Title: gpmA (2,3-bisphosphoglycerate-dependent phosphoglycerate mutase) in Enterococcus faecalis [Q839H4]

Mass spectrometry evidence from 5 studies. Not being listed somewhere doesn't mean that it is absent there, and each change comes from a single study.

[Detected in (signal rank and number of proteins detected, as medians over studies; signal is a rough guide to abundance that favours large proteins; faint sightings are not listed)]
cultured cells [rank 83 of 1700 (3 studies, 40 to 160)]
biofilm (Proteus mirabilis with Enterococcus faecalis) [rank 210 of 5000 (1 study)]

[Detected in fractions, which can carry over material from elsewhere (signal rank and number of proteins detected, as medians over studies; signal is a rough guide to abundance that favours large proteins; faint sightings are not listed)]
cultured cells, soluble fraction [rank 9 of 1500 (1 study)]